**40S ribosomal protein S6 (EMIHUDRAFT_354741) in Emiliania huxleyi [R1CHH6]**

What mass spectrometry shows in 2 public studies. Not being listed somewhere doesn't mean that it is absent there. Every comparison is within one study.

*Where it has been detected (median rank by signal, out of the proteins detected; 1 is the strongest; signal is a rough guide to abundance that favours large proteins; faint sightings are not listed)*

• cultured cells; no. 520 of 2300 (2 studies, 190 to 860)

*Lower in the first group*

• Emiliania huxleyi cultures; 100 nM HHQ vs DMSO control: 2x (n=4)
• axenic Emiliania huxleyi CCMP2090 cultures; 100 ng/ml HHQ vs DMSO vehicle control: 3.7x (n=4)